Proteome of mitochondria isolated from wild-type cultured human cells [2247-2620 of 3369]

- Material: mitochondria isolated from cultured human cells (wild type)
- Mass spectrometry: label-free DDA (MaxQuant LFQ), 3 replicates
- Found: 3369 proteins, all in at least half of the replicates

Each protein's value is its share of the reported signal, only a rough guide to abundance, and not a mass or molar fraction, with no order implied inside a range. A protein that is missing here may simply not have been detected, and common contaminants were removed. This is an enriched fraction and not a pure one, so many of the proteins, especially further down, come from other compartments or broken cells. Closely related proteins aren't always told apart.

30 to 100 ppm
gene name,name,annotated in
ABCB8,Mitochondrial potassium channel ATP-binding subunit,mitochondrion
ABCF2,ATP-binding cassette sub-family F member 2,
ADPRS,ADP-ribosylhydrolase ARH3,nucleus and cytoplasm
AFG1L,AFG1-like ATPase,mitochondrion
AGRN,Agrin,secreted and extracellular space
AP3D1,AP-3 complex subunit delta-1,cytoplasm and Golgi
APC,Adenomatous polyposis coli protein,cell junction and adherens junction
ARFGAP1,ADP-ribosylation factor GTPase-activating protein 1,cytoplasm and Golgi
ARHGAP17,Rho GTPase-activating protein 17,membrane and cytoplasm
ARSA,Arylsulfatase A,endoplasmic reticulum and lysosome
ATP2C1,Calcium-transporting ATPase type 2C member 1,Golgi
BZW1,eIF5-mimic protein 2,
CCNB1,G2/mitotic-specific cyclin-B1,cytoplasm and nucleus
CDK2,Cyclin-dependent kinase 2,cytoplasm and cytoskeleton
CDK5,Cyclin-dependent kinase 5,cytoplasm and nucleus
CHDH,"Choline dehydrogenase, mitochondrial",mitochondrion
CMTM6,CKLF-like MARVEL transmembrane domain-containing protein 6,cell membrane and early endosome membrane
COPG2,Coatomer subunit gamma-2,cytoplasm and cytosol
COPZ1,Coatomer subunit zeta-1,cytoplasm and Golgi
CPNE3,Copine-3,nucleus and cytoplasm
CPNE8,Copine-8,
CTTN,Src substrate cortactin,cytoplasm and cytoskeleton
CUL3,Cullin-3,nucleus and Golgi
D2HGDH,"D-2-hydroxyglutarate dehydrogenase, mitochondrial",mitochondrion
DAZAP1,DAZ-associated protein 1,cytoplasm and nucleus
DBNL,Drebrin-like protein,cytoplasm and cytoskeleton
DDX20,Probable ATP-dependent RNA helicase DDX20,cytoplasm and nucleus
DENR,Density-regulated protein,cytoplasm
DHRS7,Dehydrogenase/reductase SDR family member 7,endoplasmic reticulum
DNAJC30,"DnaJ homolog subfamily C member 30, mitochondrial",mitochondrion
DNAJC8,DnaJ homolog subfamily C member 8,nucleus
DYNC1LI2,Cytoplasmic dynein 1 light intermediate chain 2,cytoplasm and cytoskeleton
DYNLRB1/DYNLRB2,Dynein light chain roadblock-type 1,cytoplasm and cytoskeleton
EIF2AK2,"Interferon-induced, double-stranded RNA-activated protein kinase",cytoplasm and nucleus
EIF4G2,Eukaryotic translation initiation factor 4 gamma 2,
ELMO2,Engulfment and cell motility protein 2,cytoplasm and cytosol
ELP1,Elongator complex protein 1,cytoplasm and nucleus
EMC9,ER membrane protein complex subunit 9,endoplasmic reticulum
EML4,Echinoderm microtubule-associated protein-like 4,cytoplasm and cytoskeleton
ENDOD1,Endonuclease domain-containing 1 protein,secreted
EPS15L1,Epidermal growth factor receptor substrate 15-like 1,cell membrane and nucleus
ERGIC2,Endoplasmic reticulum-Golgi intermediate compartment protein 2,endoplasmic reticulum and Golgi
EXOG,"Nuclease EXOG, mitochondrial",mitochondrion
FAM20B,Glycosaminoglycan xylosylkinase,Golgi
FBN2,Fibrillin-2,secreted and extracellular space
FUT11,GDP-fucose protein O-fucosyltransferase 4,endoplasmic reticulum
GALNT3,Polypeptide N-acetylgalactosaminyltransferase 3,Golgi
GDAP1,Ganglioside-induced differentiation-associated protein 1,mitochondrion and cytoplasm
GOT1,"Aspartate aminotransferase, cytoplasmic",cytoplasm
GPAT4,Glycerol-3-phosphate acyltransferase 4,endoplasmic reticulum
GTPBP8,GTP-binding protein 8,
HERC2,E3 ubiquitin-protein ligase HERC2,cytoplasm and cytoskeleton
HNRNPAB,Heterogeneous nuclear ribonucleoprotein A/B,nucleus and cytoplasm
ICMT,Protein-S-isoprenylcysteine O-methyltransferase,endoplasmic reticulum
IGSF8,Immunoglobulin superfamily member 8,cell membrane
ILKAP,Integrin-linked kinase-associated serine/threonine phosphatase 2C,cytoplasm
IPO4,Importin-4,cytoplasm and nucleus
IQGAP2,Ras GTPase-activating-like protein IQGAP2,
ITM2C,Integral membrane protein 2C,lysosome and cell membrane
LANCL1,Glutathione S-transferase LANCL1,cytoplasm and cell membrane
LGALS3,Galectin-3,cytoplasm and nucleus
LIN7A,Protein lin-7 homolog A,cell membrane and basolateral cell membrane
LIPT2,"Octanoyl-[acyl-carrier-protein]:protein N-octanoyltransferase LIPT2, mitochondrial",mitochondrion
LRCH2,Leucine-rich repeat and calponin homology domain-containing protein 2,
LRWD1,Leucine-rich repeat and WD repeat-containing protein 1,nucleus and chromosome
LSG1,Large subunit GTPase 1 homolog,cytoplasm and endoplasmic reticulum
LYPLA2,Acyl-protein thioesterase 2,cytoplasm
MCM3,DNA replication licensing factor MCM3,nucleus and chromosome
MCM5,DNA replication licensing factor MCM5,nucleus and chromosome
METTL2B,tRNA N(3)-cytidine methyltransferase METTL2B,cytoplasm
MOB4,MOB-like protein phocein,cytoplasm and perinuclear region
MOSPD2,Motile sperm domain-containing protein 2,endoplasmic reticulum
NAP1L4,Nucleosome assembly protein 1-like 4,nucleus and cytoplasm
NDC80,Kinetochore protein NDC80 homolog,nucleus and chromosome
NHERF2,Na(+)/H(+) exchange regulatory cofactor NHE-RF2,endomembrane system and nucleus
NUMB,Protein numb homolog,cell membrane and endosome membrane
NUP54,Nucleoporin p54,nucleus and nuclear pore complex
NUP98,Nuclear pore complex protein Nup98-Nup96,nucleus and nuclear pore complex
P2RX4,P2X purinoceptor 4,cell membrane and lysosome
PALS1,Protein PALS1,Golgi and cell membrane
PARP16,Protein mono-ADP-ribosyltransferase PARP16,endoplasmic reticulum
PARVA,Alpha-parvin,cell junction and focal adhesion
PDS5A,Sister chromatid cohesion protein PDS5 homolog A,nucleus
PDSS1,All trans-polyprenyl-diphosphate synthase PDSS1,mitochondrion
PFKM,"ATP-dependent 6-phosphofructokinase, muscle type",cytoplasm
PIGG,"GPI ethanolamine phosphate transferase 2, catalytic subunit",endoplasmic reticulum
PISD,"Phosphatidylserine decarboxylase proenzyme, mitochondrial",mitochondrion and cytoplasm
PLA2G12A,Group XIIA secretory phospholipase A2,secreted and cytoplasm
PLEKHA5,Pleckstrin homology domain-containing family A member 5,cytoplasm
POFUT2,GDP-fucose protein O-fucosyltransferase 2,endoplasmic reticulum and Golgi
PPFIBP1,Liprin-beta-1,cytoplasm and cell cortex
PPTC7,Protein phosphatase PTC7 homolog,mitochondrion
PSMA2,Proteasome subunit alpha type-2,cytoplasm and nucleus
PSMA3,Proteasome subunit alpha type-3,cytoplasm and nucleus
PSMD6,26S proteasome non-ATPase regulatory subunit 6,
PSME3,Proteasome activator complex subunit 3,nucleus and cytoplasm
PTPN11,Tyrosine-protein phosphatase non-receptor type 11,cytoplasm and nucleus
QDPR,Dihydropteridine reductase,
QPCTL,Glutaminyl-peptide cyclotransferase-like protein,Golgi
RAB4A,Ras-related protein Rab-4A,membrane and cytoplasm
RCC1,Regulator of chromosome condensation,nucleus and chromosome
RINT1,RAD50-interacting protein 1,cytoplasm and endoplasmic reticulum
SEPTIN6,Septin-6,cytoplasm and cytoskeleton
SHMT1,"Serine hydroxymethyltransferase, cytosolic",cytoplasm
SKIC8,Superkiller complex protein 8,nucleus and cytoplasm
SKP1,S-phase kinase-associated protein 1,
SLC27A3,Long-chain fatty acid transport protein 3,mitochondrion
SORT1,Sortilin,Golgi and endosome membrane
SPINT1,Kunitz-type protease inhibitor 1,secreted and cytoplasm
SRSF2,Serine/arginine-rich splicing factor 2,nucleus and nucleoplasm
SULT1A1/SULT1A2,Sulfotransferase 1A1,cytoplasm
SYMPK,Symplekin,cytoplasm and cytoskeleton
TCOF1,Treacle protein,nucleus and nucleolus
TENM3,Teneurin-3,cell membrane and cell projection
THOC5,THO complex subunit 5,nucleus and cytoplasm
TJP2,Tight junction protein 2,cell junction and adherens junction
TK1,"Thymidine kinase, cytosolic",cytoplasm
TMEM177,Transmembrane protein 177,mitochondrion
TMEM38B,Trimeric intracellular cation channel type B,endoplasmic reticulum
TNIK,TRAF2 and NCK-interacting protein kinase,nucleus and cytoplasm
TOM1L2,TOM1-like protein 2,
TPD52L1,Tumor protein D53,
TRA2A,Transformer-2 protein homolog alpha,nucleus
TSR1,Pre-rRNA-processing protein TSR1 homolog,nucleus and nucleolus
TUBG1/TUBG2,Tubulin gamma-1 chain,cytoplasm and cytoskeleton
TXN,Thioredoxin,nucleus and cytoplasm
UBE2J1,Ubiquitin-conjugating enzyme E2 J1,endoplasmic reticulum
UGP2,UTP--glucose-1-phosphate uridylyltransferase,cytoplasm
UXS1,UDP-glucuronic acid decarboxylase 1,Golgi
VPS26A,Vacuolar protein sorting-associated protein 26A,cytoplasm and endosome membrane
VPS4B,Vacuolar protein sorting-associated protein 4B,late endosome membrane
VRK2,Serine/threonine-protein kinase VRK2,cytoplasm and endoplasmic reticulum
XXYLT1,Xyloside xylosyltransferase 1,endoplasmic reticulum
ZDHHC5,Palmitoyltransferase ZDHHC5,cell membrane and synapse

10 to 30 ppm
gene,description,annotated in
ACOX3,Peroxisomal acyl-coenzyme A oxidase 3,peroxisome
ACSS1,"Acetyl-coenzyme A synthetase 2-like, mitochondrial",mitochondrion
ADAM17,Disintegrin and metalloproteinase domain-containing protein 17,cell membrane
ADGRE5,Adhesion G protein-coupled receptor E5,cell membrane and secreted
ADO,2-aminoethanethiol dioxygenase,
ADSS2,Adenylosuccinate synthetase isozyme 2,cytoplasm and mitochondrion
AIDA,"Axin interactor, dorsalization-associated protein",
AKR1A1,Aldo-keto reductase family 1 member A1,cytoplasm and cytosol
ALKBH7,"Alpha-ketoglutarate-dependent dioxygenase alkB homolog 7, mitochondrial",mitochondrion
AMACR,Alpha-methylacyl-CoA racemase,peroxisome and mitochondrion
ANO10,Anoctamin-10,cell membrane
ANOS1,Anosmin-1,cell membrane and secreted
AP1G1,AP-1 complex subunit gamma-1,Golgi and cytoplasmic vesicle
API5,Apoptosis inhibitor 5,nucleus and cytoplasm
ATM,Serine-protein kinase ATM,nucleus and cytoplasmic vesicle
ATP7A,Copper-transporting ATPase 1,Golgi and cell membrane
BPNT1,"3'(2'),5'-bisphosphate nucleotidase 1",
C15orf40,UPF0235 protein C15orf40,
C19orf25,UPF0449 protein C19orf25,
C2CD2L,Phospholipid transfer protein C2CD2L,endoplasmic reticulum and cell membrane
C2CD5,C2 domain-containing protein 5,cytoplasmic vesicle membrane and cytoplasm
CBX3,Chromobox protein homolog 3,nucleus
CDKN2A,Cyclin-dependent kinase inhibitor 2A,cytoplasm and nucleus
CDS2,Phosphatidate cytidylyltransferase 2,endoplasmic reticulum
CEP41,Centrosomal protein of 41 kDa,cytoplasm and cytoskeleton
CEP55,Centrosomal protein of 55 kDa,cytoplasm and cytoskeleton
CERS6,Ceramide synthase 6,endoplasmic reticulum
CFL2,Cofilin-2,nucleus and cytoplasm
CHLSN,Protein cholesin,secreted
CHMP2A,Charged multivesicular body protein 2a,late endosome membrane and nucleus
CHMP5,Charged multivesicular body protein 5,cytoplasm and cytosol
CLASP1,CLIP-associating protein 1,cytoplasm and cytoskeleton
CLTB,Clathrin light chain B,cytoplasmic vesicle membrane and membrane
CLYBL,"Citramalyl-CoA lyase, mitochondrial",mitochondrion
CMPK1,UMP-CMP kinase,nucleus and cytoplasm
CNOT1,CCR4-NOT transcription complex subunit 1,cytoplasm and p-body
CNOT2,CCR4-NOT transcription complex subunit 2,cytoplasm and nucleus
COPB1,Coatomer subunit beta,cytoplasm and Golgi
COPG1,Coatomer subunit gamma-1,cytoplasm and Golgi
CRELD1,Protein disulfide isomerase CRELD1,membrane
CSDE1,Cold shock domain-containing protein E1,cytoplasm and stress granule
CSK,Tyrosine-protein kinase CSK,cytoplasm and cell membrane
CSNK1G3,Casein kinase I isoform gamma-3,cytoplasm
CUL1,Cullin-1,
DAG1,Dystroglycan 1,secreted and extracellular space
DGKE,Diacylglycerol kinase epsilon,membrane and cytoplasm
DHX57,Putative ATP-dependent RNA helicase DHX57,
DKC1,H/ACA ribonucleoprotein complex subunit DKC1,nucleus and nucleolus
DNAJC5,DnaJ homolog subfamily C member 5,cytoplasm and cytosol
DOLPP1,Dolichyldiphosphatase 1,endoplasmic reticulum
DVL2,Segment polarity protein dishevelled homolog DVL-2,cell membrane and cytoplasm
DYNLT1,Dynein light chain Tctex-type 1,Golgi and cytoplasm
EDC3,Enhancer of mRNA-decapping protein 3,cytoplasm and p-body
EDEM3,ER degradation-enhancing alpha-mannosidase-like protein 3,endoplasmic reticulum
EGFR,Epidermal growth factor receptor,cell membrane and endoplasmic reticulum
EHD3,EH domain-containing protein 3,recycling endosome membrane and cell membrane
EIF3M,Eukaryotic translation initiation factor 3 subunit M,cytoplasm
EIF5,Eukaryotic translation initiation factor 5,cytoplasm
EIF5B,Eukaryotic translation initiation factor 5B,cytoplasm
ELAVL1,ELAV-like protein 1,cytoplasm and nucleus
EOGT,EGF domain-specific O-linked N-acetylglucosamine transferase,endoplasmic reticulum
EPN1,Epsin-1,cytoplasm and cell membrane
ERAP2,Endoplasmic reticulum aminopeptidase 2,endoplasmic reticulum
ERGIC3,Endoplasmic reticulum-Golgi intermediate compartment protein 3,endoplasmic reticulum and Golgi
EXT2,Exostosin-2,Golgi and endoplasmic reticulum
FADS1,Acyl-CoA (8-3)-desaturase,endoplasmic reticulum and mitochondrion
FAM120A,Constitutive coactivator of PPAR-gamma-like protein 1,cytoplasm and cell membrane
FAM234B,Protein FAM234B,membrane and Golgi
FAM50A,Protein FAM50A,nucleus
FAM98B,Protein FAM98B,nucleus and cytoplasm
FAR2,Fatty acyl-CoA reductase 2,peroxisome
FAS,Tumor necrosis factor receptor superfamily member 6,cell membrane and membrane raft
FASTKD1,"FAST kinase domain-containing protein 1, mitochondrial",mitochondrion
FKBP7,Peptidyl-prolyl cis-trans isomerase FKBP7,endoplasmic reticulum
GAR1,H/ACA ribonucleoprotein complex subunit 1,nucleus and nucleolus
GDPD1,Lysophospholipase D GDPD1,cytoplasm and membrane
GET3,ATPase GET3,cytoplasm and endoplasmic reticulum
GGT1/GGT2P/GGT3P,Glutathione hydrolase 1 proenzyme,cell membrane
GMPS,GMP synthase [glutamine-hydrolyzing],cytoplasm and cytosol
GOLGA5,Golgin subfamily A member 5,Golgi
GSTO1,Glutathione S-transferase omega-1,cytoplasm and cytosol
GULP1,PTB domain-containing engulfment adapter protein 1,cytoplasm
GYS1,"Glycogen [starch] synthase, muscle",
HARS1,"Histidine--tRNA ligase, cytoplasmic",cytoplasm
HDAC2,Histone deacetylase 2,nucleus and cytoplasm
HECTD1,E3 ubiquitin-protein ligase HECTD1,
HNRNPA3,Heterogeneous nuclear ribonucleoprotein A3,nucleus
HPRT1,Hypoxanthine-guanine phosphoribosyltransferase,cytoplasm
INPP5A,Inositol polyphosphate-5-phosphatase A,cell membrane and cell projection
IRGQ,Immunity-related GTPase family Q protein,lysosome and cytoplasmic vesicle
IST1,IST1 homolog,cytoplasmic vesicle and cytoplasm
KIAA1191,Putative monooxygenase p33MONOX,cytoplasm
KIAA1614,Uncharacterized protein KIAA1614,
KIF11,Kinesin-like protein KIF11,cytoplasm and cytoskeleton
KIFBP,KIF-binding protein,cytoplasm and cytoskeleton
KXD1,KxDL motif-containing protein 1,lysosome
LARP1,La-related protein 1,cytoplasm and cytoplasmic granule
LDAH,Lipid droplet-associated hydrolase,lipid droplet and endoplasmic reticulum
LNPEP,Leucyl-cystinyl aminopeptidase,cell membrane and secreted
LPCAT2,Lysophosphatidylcholine acyltransferase 2,endoplasmic reticulum and Golgi
LRRC8C,Volume-regulated anion channel subunit LRRC8C,cell membrane and endoplasmic reticulum
LRRC8E,Volume-regulated anion channel subunit LRRC8E,cell membrane and endoplasmic reticulum
LSM7,U6 snRNA-associated Sm-like protein LSm7,nucleus
MAN2A1,Alpha-mannosidase 2,Golgi
MAP1B,Microtubule-associated protein 1B,cytoplasm and cytoskeleton
MAP2K2,Dual specificity mitogen-activated protein kinase kinase 2,cytoplasm and membrane
MAP4,Microtubule-associated protein 4,cytoplasm and cytoskeleton
MAPRE2,Microtubule-associated protein RP/EB family member 2,cytoplasm and cytoskeleton
MCEE,"Methylmalonyl-CoA epimerase, mitochondrial",mitochondrion
MCM4,DNA replication licensing factor MCM4,nucleus and chromosome
MCM7,DNA replication licensing factor MCM7,nucleus and chromosome
MEGF8,Multiple epidermal growth factor-like domains protein 8,membrane
MET,Hepatocyte growth factor receptor,membrane and secreted
MMP15,Matrix metalloproteinase-15,membrane
MPV17L2,Mpv17-like protein 2,membrane and mitochondrion
MSI2,RNA-binding protein Musashi homolog 2,cytoplasm
MT-ND5,NADH-ubiquinone oxidoreductase chain 5,mitochondrion
MUL1,Mitochondrial ubiquitin ligase activator of NFKB 1,mitochondrion and peroxisome
MYBBP1A,Myb-binding protein 1A,cytoplasm and nucleus
MYG1,MYG1 exonuclease,nucleus and nucleoplasm
MYL6B,Myosin light chain 6B,
NANS,N-acetylneuraminate-9-phosphate synthase,
NCEH1,Neutral cholesterol ester hydrolase 1,cell membrane and microsome
NDRG3,Protein NDRG3,
NEO1,Neogenin,cell membrane
NISCH,Nischarin,cell membrane and cytoplasm
NOS1AP,Carboxyl-terminal PDZ ligand of neuronal nitric oxide synthase protein,cell projection and filopodium
NUDT21,Cleavage and polyadenylation specificity factor subunit 5,nucleus and cytoplasm
NUFIP2,FMR1-interacting protein NUFIP2,nucleus and cytoplasm
NUP85,Nuclear pore complex protein Nup85,nucleus and nuclear pore complex
NXF1,Nuclear RNA export factor 1,nucleus and nucleoplasm
OFD1,Centriole and centriolar satellite protein OFD1,cytoplasm and cytoskeleton
OGFOD3,2-oxoglutarate and iron-dependent oxygenase domain-containing protein 3,membrane
PAK4,Serine/threonine-protein kinase PAK 4,cytoplasm
PALM2AKAP2,PALM2-AKAP2 fusion protein,apical cell membrane
PARD6B,Partitioning defective 6 homolog beta,cytoplasm and cell membrane
PCBD2,Pterin-4-alpha-carbinolamine dehydratase 2,
PCM1,Pericentriolar material 1 protein,cytoplasm and cytoskeleton
PDCD6,Programmed cell death protein 6,endoplasmic reticulum and cytoplasmic vesicle
PDP2,"[Pyruvate dehydrogenase [acetyl-transferring]]-phosphatase 2, mitochondrial",mitochondrion
PEX1,Peroxisomal ATPase PEX1,cytoplasm and cytosol
PFDN2,Prefoldin subunit 2,nucleus and cytoplasm
PHYH,"Phytanoyl-CoA dioxygenase, peroxisomal",peroxisome
PIGO,"GPI ethanolamine phosphate transferase 3, catalytic subunit",endoplasmic reticulum
PIGU,GPI-anchor transamidase component PIGU,endoplasmic reticulum
PLCB1,"1-phosphatidylinositol 4,5-bisphosphate phosphodiesterase beta-1",nucleus and cytoplasm
PLCB3,"1-phosphatidylinositol 4,5-bisphosphate phosphodiesterase beta-3",cytoplasm and membrane
PLEC,Plectin,cytoplasm and cytoskeleton
PLIN3,Perilipin-3,lipid droplet and endosome membrane
PLS1,Plastin-1,cytoplasm and cell projection
PLXNA1/PLXNA4,Plexin-A1,cell membrane
PNPLA8,Calcium-independent phospholipase A2-gamma,endoplasmic reticulum and mitochondrion
POMGNT2,"Protein O-linked-mannose beta-1,4-N-acetylglucosaminyltransferase 2",endoplasmic reticulum
PPP1R9A,Neurabin-1,cytoplasm and cytoskeleton
PPP5C,Serine/threonine-protein phosphatase 5,nucleus and cytoplasm
PRMT1,Protein arginine N-methyltransferase 1,nucleus and nucleoplasm
PRRC1,Protein PRRC1,Golgi and cytoplasm
PSMB6,Proteasome subunit beta type-6,cytoplasm and nucleus
PSMC3,26S proteasome regulatory subunit 6A,cytoplasm and nucleus
PSMC4,26S proteasome regulatory subunit 6B,cytoplasm and nucleus
PSMC5,26S proteasome regulatory subunit 8,cytoplasm and nucleus
PSMC6,26S proteasome regulatory subunit 10B,cytoplasm and nucleus
PSMD14,26S proteasome non-ATPase regulatory subunit 14,
PSMD4,26S proteasome non-ATPase regulatory subunit 4,
PTPN2,Tyrosine-protein phosphatase non-receptor type 2,endoplasmic reticulum and nucleus
PUSL1,tRNA pseudouridine synthase-like 1,
RALY,RNA-binding protein Raly,nucleus
RBM39,RNA-binding protein 39,nucleus
RBM8A,RNA-binding protein 8A,nucleus and cytoplasm
RFC2,Replication factor C subunit 2,nucleus
RPS6KA3,Ribosomal protein S6 kinase alpha-3,nucleus and cytoplasm
RSAD1,"Radical S-adenosyl methionine domain-containing protein 1, mitochondrial",mitochondrion
S100A11,Protein S100-A11,cytoplasm and nucleus
SDK1,Protein sidekick-1,cell membrane and synapse
SEC16A,Protein transport protein Sec16A,endoplasmic reticulum and Golgi
SEC31A,Protein transport protein Sec31A,cytoplasm and cytoplasmic vesicle
SELENON,Selenoprotein N,endoplasmic reticulum
SELENOS,Selenoprotein S,endoplasmic reticulum and cytoplasm
SEPHS1,"Selenide, water dikinase 1",cell membrane and nucleus
SF3B3,Splicing factor 3B subunit 3,nucleus
SF3B5,Splicing factor 3B subunit 5,nucleus
SGSH,N-sulphoglucosamine sulphohydrolase,lysosome
SH3BP4,SH3 domain-binding protein 4,membrane and clathrin-coated pit
SKIC2,Superkiller complex protein 2,nucleus and cytoplasm
SLC20A1,Sodium-dependent phosphate transporter 1,cell membrane
SLC25A25,Mitochondrial adenyl nucleotide antiporter SLC25A25,mitochondrion
SMCHD1,Structural maintenance of chromosomes flexible hinge domain-containing protein 1,chromosome
SMPD4,Sphingomyelin phosphodiesterase 4,endoplasmic reticulum and Golgi
SMU1,WD40 repeat-containing protein SMU1,cytoplasm and nucleus
SNX12,Sorting nexin-12,membrane
SPARC,SPARC,secreted and extracellular space
SRGAP2/SRGAP2B/SRGAP2C,SLIT-ROBO Rho GTPase-activating protein 2,cell membrane and cell projection
SRPK2,SRSF protein kinase 2,cytoplasm and nucleus
SRSF5,Serine/arginine-rich splicing factor 5,nucleus
SRSF6,Serine/arginine-rich splicing factor 6,nucleus
STARD3,StAR-related lipid transfer protein 3,late endosome membrane
STX3,Syntaxin-3,apical cell membrane and nucleus
STX5,Syntaxin-5,endoplasmic reticulum and Golgi
SUN1,SUN domain-containing protein 1,nucleus
SYAP1,Synapse-associated protein 1,cytoplasm and perinuclear region
SYVN1,E3 ubiquitin-protein ligase synoviolin,endoplasmic reticulum
TARDBP,TAR DNA-binding protein 43,nucleus and cytoplasm
TBC1D15,TBC1 domain family member 15,cytoplasm
TCTN3,Tectonic-3,membrane
TEX264,Testis-expressed protein 264,endoplasmic reticulum and cytoplasmic vesicle
TIMP1,Metalloproteinase inhibitor 1,secreted
TMEM70,"Transmembrane protein 70, mitochondrial",mitochondrion
TMUB1,Transmembrane and ubiquitin-like domain-containing protein 1,membrane and postsynaptic cell membrane
TMX4,Thioredoxin-related transmembrane protein 4,nucleus and endoplasmic reticulum
TOR2A,Torsin-2A,endoplasmic reticulum
TPM1,Tropomyosin alpha-1 chain,cytoplasm and cytoskeleton
TPR,Nucleoprotein TPR,nucleus and nuclear pore complex
TRIAP1,TP53-regulated inhibitor of apoptosis 1,mitochondrion
TRIP13,Pachytene checkpoint protein 2 homolog,
TRMT5,tRNA (guanine(37)-N(1))-methyltransferase,mitochondrion and nucleus
TRMT61B,"tRNA (adenine(58)-N(1))-methyltransferase, mitochondrial",mitochondrion
TTK,Dual specificity protein kinase TTK,
TXLNA,Alpha-taxilin,
TXLNG,Gamma-taxilin,nucleus and cytoplasm
TXNDC16,Thioredoxin domain-containing protein 16,secreted and endoplasmic reticulum
U2SURP,U2 snRNP-associated SURP motif-containing protein,nucleus
UBE2M,NEDD8-conjugating enzyme Ubc12,
UFD1,Ubiquitin recognition factor in ER-associated degradation protein 1,nucleus and cytoplasm
UGT8,2-hydroxyacylsphingosine 1-beta-galactosyltransferase,membrane and endoplasmic reticulum
ULBP3,UL16-binding protein 3,cell membrane
USP9X,Ubiquitin carboxyl-terminal hydrolase 9X,cytoplasm and cytosol
VEZT,Vezatin,cell membrane and cell projection
VPS11,Vacuolar protein sorting-associated protein 11 homolog,endosome and late endosome membrane
VPS18,Vacuolar protein sorting-associated protein 18 homolog,late endosome membrane and lysosome
VPS29,Vacuolar protein sorting-associated protein 29,cytoplasm and membrane
WASF2,Actin-binding protein WASF2,cytoplasm and cytoskeleton
WDR45B,WD repeat domain phosphoinositide-interacting protein 3,preautophagosomal structure and lysosome
XPNPEP1,Xaa-Pro aminopeptidase 1,cytoplasm and cytosol
YARS1,"Tyrosine--tRNA ligase, cytoplasmic",cytoplasm and nucleus
YIF1B,Protein YIF1B,endoplasmic reticulum and Golgi
YIPF3,Protein YIPF3,cell membrane and cytoplasm
YTHDC2,3'-5' RNA helicase YTHDC2,cytoplasm and perinuclear region
ZC3H15,Zinc finger CCCH domain-containing protein 15,cytoplasm and nucleus
ZDHHC20,Palmitoyltransferase ZDHHC20,Golgi and cell membrane
ZYX,Zyxin,cytoplasm and cytoskeleton